Enterococcus faecalis GTPase Era (era)

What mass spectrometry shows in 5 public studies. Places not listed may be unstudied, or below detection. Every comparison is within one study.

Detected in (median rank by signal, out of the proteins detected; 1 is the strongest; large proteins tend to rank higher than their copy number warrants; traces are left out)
cultured cells — #430 of 1700 (3 studies, 190 to 810)
biofilm (Proteus mirabilis with Enterococcus faecalis) — #1800 of 5000 (1 study)

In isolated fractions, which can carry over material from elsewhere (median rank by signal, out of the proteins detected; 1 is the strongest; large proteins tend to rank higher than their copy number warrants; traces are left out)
cultured cells, soluble fraction — #450 of 1500 (1 study)